RAB8A, Ras-related protein Rab-8A, Bos taurus

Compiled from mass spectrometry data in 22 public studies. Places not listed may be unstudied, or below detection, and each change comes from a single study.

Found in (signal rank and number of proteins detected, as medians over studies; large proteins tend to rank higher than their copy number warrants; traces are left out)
- blood serum | no. 140 of 400 (1 study)
- milk somatic cells | no. 320 of 1500 (1 study)
- myoblasts | no. 800 of 4800 (1 study)
- 8-12 cell embryo | no. 630 of 1600 (1 study)
- 4-6 cell embryo | no. 700 of 1600 (1 study)
- kidney | no. 1300 of 5200 (1 study)
- embryo | no. 830 of 1700 (1 study)
- blastocyst | no. 960 of 2000 (1 study)
- submandibular gland | no. 1200 of 3100 (1 study)
- sperm | no. 1100 of 2100 (2 studies, 960 to 1200)
- soft palate epithelial cells (Bos taurus with Foot-and-mouth disease virus) | no. 1200 of 2400 (1 study)
- peripheral blood lymphocytes | no. 1100 of 1900 (1 study)
- anterior pituitary | no. 1700 of 3800 (1 study)
- rumen epithelium | no. 1600 of 3000 (1 study)
- MDBK cells | no. 1700 of 3100 (1 study)
- MDBK cells (Bos taurus with Caprine alphaherpesvirus 1) | no. 1700 of 3100 (1 study)
- cumulus cells | no. 1400 of 2100 (1 study)
- arcuate nucleus | no. 2200 of 4300 (1 study)
- testis | no. 2300 of 4400 (1 study)

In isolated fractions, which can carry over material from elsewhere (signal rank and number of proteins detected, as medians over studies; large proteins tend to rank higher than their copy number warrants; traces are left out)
- blood serum, filter-retained particles | no. 58 of 1100 (1 study)
- rod outer segments, membranes | no. 170 of 2900 (1 study)
- milk, extracellular vesicles | no. 110 of 500 (2 studies, 91 to 130)
- seminal plasma, extracellular vesicles | no. 230 of 1800 (1 study)
- uterine fluid, extracellular vesicles | no. 420 of 2100 (1 study)